## Trehalose 6-phosphate phosphatase (otsB) in Acinetobacter baumannii [A0A0D5YLK1]

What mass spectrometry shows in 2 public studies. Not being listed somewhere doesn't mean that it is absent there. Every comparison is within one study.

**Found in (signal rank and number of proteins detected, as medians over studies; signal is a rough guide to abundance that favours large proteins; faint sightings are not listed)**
  cultured cells — no. 490 of 1800 (1 study)

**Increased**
  xanthocillin X-resistant mutants vs wild type, in Acinetobacter baumannii ATCC 19606 cells: 8-fold (n=4)

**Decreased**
  xanthocillin X vs DMSO, in Acinetobacter baumannii ATCC 19606 cells: 2.1-fold (n=4)
  surA skp degP triple knockout vs wild type, in whole-cell lysates of Acinetobacter baumannii AB5075 grown in LB: 1.9-fold (n=3)